== (thale cress) hypothetical protein (At3g48800) in Arabidopsis thaliana [AT3G48800] ==

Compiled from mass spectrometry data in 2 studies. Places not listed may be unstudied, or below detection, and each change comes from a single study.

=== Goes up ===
• 24 h white light vs 0 h (etiolated) [whole seedlings of Arabidopsis thaliana Col-0 grown 3 days in the dark]: 1.6× (n=3)
• 72 h white light vs 0 h (etiolated) [whole seedlings of Arabidopsis thaliana Col-0 grown 3 days in the dark]: 1.9× (n=3)

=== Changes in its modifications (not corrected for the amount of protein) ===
• S173 and/or S175 phosphorylation (AT3G48800): phosphate vs phosphate-starved [Arabidopsis thaliana suspension cell cultures]: 3.4× lower (n=4)